Title: Plasma lipids in COVID-19 patients not needing intensive care versus SARS-CoV-2-negative patients (positive mode)

At the time they entered the study, adults presenting to hospital with COVID-19 who were not admitted to intensive care were compared with adults who presented in the same way but tested negative for SARS-CoV-2 by PCR. Plasma lipids were extracted by solid-phase extraction and measured by reversed-phase LC-MS in positive ion mode.

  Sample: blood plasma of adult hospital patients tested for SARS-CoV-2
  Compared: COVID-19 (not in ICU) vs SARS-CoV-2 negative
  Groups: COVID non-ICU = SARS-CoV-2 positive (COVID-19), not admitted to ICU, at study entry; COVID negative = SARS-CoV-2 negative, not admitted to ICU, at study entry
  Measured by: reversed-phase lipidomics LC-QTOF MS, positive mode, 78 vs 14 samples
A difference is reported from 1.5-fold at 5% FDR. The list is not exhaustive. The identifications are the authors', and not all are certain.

Of 44 compounds compared, none was higher and 3 lower in “COVID non-ICU” than in “COVID negative”.

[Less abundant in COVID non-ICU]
  PC 14:0_18:2 | 2.5-fold
  CE 18:3 | 1.8-fold
  PC 18:0_18:2 | 1.5-fold

A few lipids differ, and all are lower in COVID-19: two polyunsaturated phosphatidylcholines and a cholesteryl ester carrying linolenic acid. The comparison group consists of hospital patients with other illnesses rather than healthy people, so differences reflect SARS-CoV-2 infection against a background of other acute conditions.